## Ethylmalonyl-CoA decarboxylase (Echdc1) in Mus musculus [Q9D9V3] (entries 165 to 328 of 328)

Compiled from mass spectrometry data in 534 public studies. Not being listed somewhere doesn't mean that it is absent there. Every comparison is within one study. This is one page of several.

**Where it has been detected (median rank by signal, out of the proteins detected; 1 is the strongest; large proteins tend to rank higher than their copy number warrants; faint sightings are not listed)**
- cultured microglia | no. 3200 of 7000 (1 study)
- T cells | no. 3200 of 6800 (2 studies, 2800 to 3600)
- neuroblastoma tumor | no. 3500 of 8200 (2 studies, 3400 to 3600)
- fetal liver HSPCs | no. 2400 of 3800 (1 study)
- ovary | no. 3200 of 6900 (2 studies, 2100 to 4300)
- forebrain excitatory neurons | no. 2700 of 4700 (1 study)
- AML12 cells | no. 2500 of 4100 (3 studies, 1800 to 2500)
- round spermatids | no. 3300 of 7000 (1 study)
- embryonic fibroblasts | no. 3200 of 6900 (10 studies, middle half 2800 to 4000)
- cortical astrocytes | no. 3200 of 6500 (1 study)
- bone marrow | no. 3500 of 7600 (2 studies, 2300 to 4700)
- J774A.1 cells | no. 3100 of 5900 (1 study)
- BMA3.1A7 cells | no. 3000 of 5500 (1 study)
- CD4+ T cells | no. 3300 of 7100 (7 studies, 2000 to 4500)
- cortico-hippocampal neurons | no. 2500 of 3800 (1 study)
- peritoneal macrophages | no. 3300 of 6800 (1 study)
- Hoxb8-derived macrophages | no. 2900 of 5100 (2 studies, 2700 to 3200)
- Th2 cells | no. 3500 of 7200 (2 studies, 2000 to 4900)
- γδT17 cells | no. 3200 of 6100 (1 study)
- bone marrow-derived macrophages | no. 3300 of 6300 (5 studies, 2300 to 4200)
- hippocampal CA pyramidal cell layer | no. 2600 of 3800 (1 study)
- Pfa1 cells | no. 2700 of 4100 (1 study)
- circle of Willis | no. 2700 of 4000 (1 study)
- colon epithelium (Mus musculus with Citrobacter rodentium) | no. 3400 of 6300 (1 study)
- primary neurons | no. 4000 of 9200 (1 study)
- fibroblasts | no. 3800 of 7900 (1 study)
- testis | no. 3600 of 7200 (5 studies, 2800 to 4800)
- liver-recruited macrophages | no. 2900 of 4600 (1 study)
- posterior presomitic mesoderm | no. 3700 of 7400 (1 study)
- MH22a cells | no. 3500 of 6300 (1 study)
- B cells | no. 3700 of 7000 (2 studies, 3700 to 3800)
- hepatoma cells | no. 4100 of 8600 (1 study)
- cecum | no. 2900 of 4200 (1 study)
- hematopoietic progenitor cells | no. 3700 of 6600 (1 study)
- spinal cord macrophages | no. 4200 of 8400 (1 study)
- anterior presomitic mesoderm | no. 3900 of 7500 (1 study)
- marginal zone B cells | no. 3300 of 4900 (1 study)
- splenic marginal zone B cells | no. 3300 of 4900 (1 study)
- Hoxb8 progenitor cells | no. 3300 of 4800 (1 study)
- frontal cortex | no. 3500 of 5400 (2 studies, 2900 to 4000)
- calvarial osteoblasts | no. 3300 of 4800 (1 study)
- cardiac outflow tract | no. 3800 of 6200 (1 study)
- somites | no. 4200 of 7500 (1 study)
- LLC cells | no. 3700 of 5500 (1 study)
- blood progenitor cells | no. 4500 of 8300 (1 study)
- Hepa 1-6 cells | no. 4500 of 7800 (1 study)
- pancreatic cancer cells | no. 4300 of 7100 (1 study)
- embryo head | no. 4500 of 7400 (1 study)
- MutuDC cells | no. 4200 of 6400 (1 study)
- tenocytes | no. 4200 of 6200 (1 study)
- embryonic stem cells | no. 4500 of 7200 (1 study)
- spermatogonia | no. 4800 of 7300 (1 study)

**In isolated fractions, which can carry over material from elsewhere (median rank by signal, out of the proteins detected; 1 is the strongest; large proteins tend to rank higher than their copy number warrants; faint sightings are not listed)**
- gonadal white adipocytes, culture medium | no. 160 of 6900 (1 study)
- brown adipocytes, mitochondria | no. 220 of 3200 (1 study)
- brown adipose tissue, mitochondria | no. 240 of 1200 (5 studies, 140 to 380)
- liver, cytoplasm | no. 760 of 6600 (1 study)
- heart, mitochondria | no. 670 of 3000 (1 study)
- hippocampus, cytosol | no. 1200 of 7800 (1 study)
- primary hepatocytes, culture medium | no. 720 of 2900 (1 study)
- bone marrow, cytoplasm | no. 1300 of 8000 (1 study)
- liver, membranes | no. 1000 of 3500 (1 study)
- mesothelial cells, membranes | no. 1300 of 6000 (1 study)
- bone marrow, membranes | no. 1700 of 8900 (1 study)
- brain and spinal cord, myelin | no. 1200 of 4400 (1 study)
- cerebral cortex, synaptosomes | no. 1700 of 8100 (1 study)
- cerebral cortex, cytosol | no. 1700 of 8200 (1 study)
- C2C12 cells, cytoplasm | no. 1700 of 6900 (1 study)
- hippocampus, synaptosomes | no. 1800 of 8100 (1 study)
- heart left ventricle, soluble fraction | no. 1600 of 5500 (1 study)
- brain microvessels, microvascular fragments | no. 2100 of 9100 (1 study)
- cerebral cortex, synaptoneurosomes | no. 2200 of 8600 (1 study)
- liver, nuclear extract | no. 1900 of 6500 (1 study)

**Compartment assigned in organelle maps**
- cytoplasm | liver

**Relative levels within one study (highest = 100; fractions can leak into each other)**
- brown adipose tissue mitochondria 100, liver mitochondria 13, kidney mitochondria 7, heart mitochondria 5
- liver 100, brain 71, kidney 58
- kidney 100, lung 19, thymus 10, spleen 9
- microglia 100, BV-2 cells 98, cultured microglia 47
- liver 100, kidney 55, brain 41
- subcutaneous white adipose tissue 100, gonadal adipose tissue 94, liver 15, kidney 13, down to spleen 6
- dorsal spinal cord 100, sciatic nerve 84, paw skin 64, dorsal root ganglion 44
- fractions of 4T1 cells: motile vesicles 100, 2800 g pellet 92, blebbisomes 82, large extracellular vesicles 66, down to small extracellular vesicles 13

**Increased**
- secreted proteins in concentrated culture supernatant of mouse 9091 pancreatic cancer cells | trametinib plus nintedanib (3 days) vs untreated | 3× (n=3)
- secreted proteins in concentrated culture supernatant of mouse 9091 pancreatic cancer cells | trametinib plus nintedanib (7 days) vs untreated | 2.5× (n=3)
- primary B cells from mouse lymph nodes, activated in culture | LPS + IL-4 stimulation vs naive | 3.2× (n=3)
- primary B cells from mouse lymph nodes | activated vs naive | 2.6× (n=3)
- splenic CD23+ B cells from mice, purified and stimulated in vitro | TLR9 ligand added vs none, in wild-type B cells stimulated with anti-IgM and anti-CD40 | 1.4× (n=4)
- splenic CD23+ B cells from mice, purified and stimulated in vitro | TLR9 ligand added vs none, in Rock1 knockout B cells stimulated with anti-IgM and anti-CD40 | 1.5× (n=4)
- B cells purified from lymph nodes of adult C57BL/6 mice | anti-CD40 + IL-4 (40 h) vs naive | 1.7× (n=3)
- B cells purified from lymph nodes of adult C57BL/6 mice | anti-IgM (40 h) vs naive | 1.6× (n=3)
- B cells purified from lymph nodes of adult C57BL/6 mice | anti-IgM + anti-CD40 (40 h) vs naive | 2.3× (n=3)
- B cells purified from lymph nodes of adult C57BL/6 mice | anti-IgM + anti-CD40 + IL-4 (40 h) vs naive | 2.4× (n=3)
- B cells purified from lymph nodes of adult C57BL/6 mice | anti-IgM + IL-4 (40 h) vs naive | 2.1× (n=3)
- brain of C57BL/6J mice | 4 weeks vs 1 week of age | 2× (n=9)
- C2C12 mouse myotubes | sorafenib vs DMSO | 1.6× (n=3)
- cecum of adult female C57BL/6J mice | germ-free vs conventional microbiota | 3.2× (n=7)
- immortalized mouse embryonic fibroblasts | Lonp1 siRNA knockdown (48 h) vs non-targeting siRNA | quantified only in LONP1 KD (n=3)
- mini-gut organoids grown from mouse Lgr5+ intestinal stem cells in Matrigel | differentiated enterocyte-like state (Wnt inhibition with IWP-2) vs crypt-like state (Wnt stimulation with CHIR99021) | 1.9× (n=3)
- mini-gut organoids grown in Matrigel from mouse Lgr5+ intestinal stem cells | differentiated (Wnt inhibition, IWP-2) vs crypt-like (Wnt stimulation, CHIR99021) | 1.8× (n=3)
- small intestinal organoids from VillinCreER T2 Cdk8 flox/flox Cdk19 knockout mice | 4-OHT-induced Cdk8 deletion (Cdk8/19 knockout) vs ethanol vehicle | 1.6× (n=3)
- kidney of C57BL/6J mice | 4 weeks vs 1 week of age | 2.9× (n=10)
- mouse kidney medullary (KM) cells | ethanol vs untreated, in wild-type cells | quantified only in WT EtOH (n=3)
- liver of C57BL/6J mice | 4 weeks vs 1 week of age | 3.4× (n=10)
- quiescent primary lung fibroblasts from mice, grown to confluence in culture | 450 mOsm/l medium vs 350 mOsm/l control, both at 37 °C | 1.3× (n=2)
- oocytes isolated from mouse ovaries | postnatal day 15 vs day 10 | 2.1× (n=6)
- sorted male germ cells from mouse testis | zygotene vs leptotene spermatocytes | 2.5× (n=3)
- sorted male germ cells from mouse testis | early diplotene vs late pachytene spermatocytes | 2.3× (n=3)
- subcutaneous white adipose tissue of male C57BL/6J mice | cold (5 °C) vs thermoneutral (30 °C), 3 weeks | 3× (n=5)
- white adipose tissue of mice | 5% protein vs 20% protein diet, both high-carbohydrate, wild type | 2.1× (n=4)

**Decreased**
- 3T3-L1 adipocytes differentiated in culture | Lactobacillus reuteri lysate vs untreated, day 8 of differentiation | 2.4× (n=4)
- splenic B cells from Cd23-cre mice activated for 24 h on CD40L-expressing feeder cells with IL-4 | Eif4a1 knockout vs wild type | 1.9× (n=3)
- crude mitochondrial fraction from brown adipose tissue of adult mice | cold (6 °C) for 7 days vs thermoneutrality (30 °C) | 2.2× (n=3)
- interscapular brown adipose tissue of mice | high-fat diet vs normal chow diet | 1.8× (n=4)
- brown adipose tissue of mice | 12 weeks high-fat diet vs chow diet, in wild type | 1.7× (n=4)
- brown adipose tissue of adult male C57BL/6J mice | diet-induced obesity (high-fat diet) vs normal chow control | 1.6× (n=6)
- primary CD4+ T cells from mice transduced with an empty vector | CD3/CD28 activation for 48 h vs non-stimulated, empty vector | 1.9× (n=4)
- EpCAM+ colonic epithelial cells sorted from distal colon of C57BL/6 mice | wild-type C. rodentium-attached cells (6 dpi) vs uninfected | 1.4× (n=3)
- in vitro activated cytotoxic T lymphocytes from mouse, maintained in IL-2 | Usp30 knockout vs wild type, IL-2 maintained | 1.9× (n=4)
- in vitro activated cytotoxic T lymphocytes from mouse, maintained in IL-2 | Usp30 knockout vs wild type, both restimulated with anti-CD3 for 4.5 h | 1.8× (n=4)
- in vitro activated cytotoxic T lymphocytes from mouse, maintained in IL-2 | Usp30 knockout vs wild type, both restimulated with anti-CD3 for 4.5 h plus cycloheximide | 1.9× (n=4)
- mouse embryonic fibroblasts and early iPSC colonies during reprogramming with Yamanaka factors | CYLD-deficient vs wild-type, day 4 of reprogramming | 1.6× (n=3)
- epididymal visceral white adipose tissue of mice | 4 weeks high-fat diet then 4 weeks chow vs 8 weeks regular chow | 2.1× (n=5)
- forepaws of mice | RDEB vs wild type, 10 weeks old | 2.7× (n=3)
- medium conditioned for 24 h by gonadal white adipose tissue adipocytes from high-fat-diet-fed mice | medium from Atg7 knockout adipocytes vs medium from wild type adipocytes, both on high-fat diet | 3.9× (n=4)
- hearts of mice | AAV wild-type Rbm20 vs PBS, in wild-type mice | 1.4× (n=4)
- immortalized bone-marrow-derived macrophages from mice | Pam3CSK4 (100 ng/mL, 6 h) vs untreated | 1.7× (n=3)
- immortalized bone-marrow-derived macrophages from mice | extracellular Kdo2-lipid A (1 ng/mL, 24 h) vs untreated | 1.6× (n=3)
- immortalized bone-marrow-derived macrophages from mice | Pam3CSK4 priming then transfected Kdo2-lipid A vs untreated | 3.2× (n=3)
- immortalized bone-marrow-derived macrophages from mice | Pam3CSK4 priming then transfected lipid IVa vs untreated | 2.1× (n=3)
- immortalized mouse macrophages (wild type) | LPS (6 h) vs untreated | 2.2× (n=3)
- immortalized mouse macrophages (wild type) | LPS (24 h) vs untreated | 2.2× (n=3)
- immortalized mouse macrophages with CRISPR MARCKS knockout | LPS (24 h) vs untreated, in MARCKS knockout cells | 1.9× (n=3)
- inguinal white adipose tissue of adult male C57BL/6J mice | high-fat diet-induced obesity vs chow-fed control | 1.5× (n=5)
- kidney of adult mice | unilateral ureteral obstruction vs sham operation | 17× (n=5)
- Lin-negative leukemia stem cells sorted from spleens of leukemic mice | Slc6a6 (TauT) knockout vs wild type | 1.6× (n=5)
- liver of mice | 2% cholesterol vs none, both Coasy ASO on CDAHFD | 1.6× (n=6)
- liver of male C57BL/6 mice | CCl4 vs olive oil control | 1.4× (n=3)
- livers of adult female mice after 24 h fasting | hepatocyte Tsc1 knockout with RagA GTP vs wild type | 1.5× (n=4)
- liver of mice | liver-specific Lonp1 knockout vs wild type | 2.4× (n=3)
- liver of mice | long-acting glucagon analogue vs vehicle, chow diet | 1.6× (n=4)
- right ventricle of mice | Pkp2 conditional knockout vs control | 1.3× (n=5)
- sorted male germ cells from mouse testis | round spermatids vs late diplotene spermatocytes | 2× (n=3)
- sciatic nerve of 4-week-old male mice | spared nerve injury vs sham surgery, 14 days after | 1.8× (n=6)
- back skin of adult mice | imiquimod with vehicle gel vs vehicle gel only | 2.9× (n=6)

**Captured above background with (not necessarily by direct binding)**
- streptavidin pull-downs of biotinylated proteins from cortex of adult mice with astrocyte-specific AAV expression | astrocyte TurboID pull-down vs tdTomato control pull-down, both PBS-injected | 2.8× (n=3)
- streptavidin pull-downs of biotinylated proteins from cortex of adult mice with astrocyte-specific AAV expression | astrocyte TurboID pull-down vs tdTomato control pull-down, both LPS-injected | 5.3× (n=3)

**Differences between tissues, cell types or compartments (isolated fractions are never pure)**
- extracellular vesicles from mouse 4T1 breast cancer cells | MoVes vs small EVs | 8.2× higher (n=3)
- Mus musculus | brain capillary fraction vs whole brain lysate | 1.5× lower (n=4)
- Mus musculus | isolated brain endothelial cells vs full brain tissue | 2.1× lower (n=4)
- Mus musculus | GFP-positive interneurons vs GFP-negative cells, both sham | 1.9× lower (n=6)
- Mus musculus | dorsal spinal cord vs dorsal root ganglia | 2.3× higher (n=6)
- Mus musculus mitochondria | heart vs brown adipose tissue | 18× lower (n=5)
- Mus musculus | kidney vs brain | 1.3× higher (n=2)
- Mus musculus nuclear extract | kidney vs liver, ZT4 | 1.6× lower (n=3)
- Mus musculus | liver vs brain | 1.4× higher (n=2)
- Mus musculus | liver vs brain | 2.4× higher (n=2)
- Mus musculus | lung vs kidney | 5.9× lower (n=3)
- Mus musculus nuclear extract | lung vs liver, ZT7 | 2.2× lower (n=3)
- Mus musculus nuclear extract | lung vs liver, ZT10 | 10× lower (n=3)
- mouse neural stem cells | nucleus vs whole cell input | 2.3× lower (n=4)
- Mus musculus T-cell blasts | TIS vs parental cell lysate | 3.6× higher (n=3)
- Mus musculus T-cell blasts | exosomes vs parental cell lysate | 6.4× higher (n=3)
- Mus musculus T-cell blasts | TIS vs parental cell lysate | 7.4× higher (n=3)
- soleus muscle of mice, dissected into parts | tendon vs central muscle | quantified only in tendon (n=4)
- soleus muscle of mice, dissected into parts | tendon vs muscle-tendon junction | 12× higher (n=4)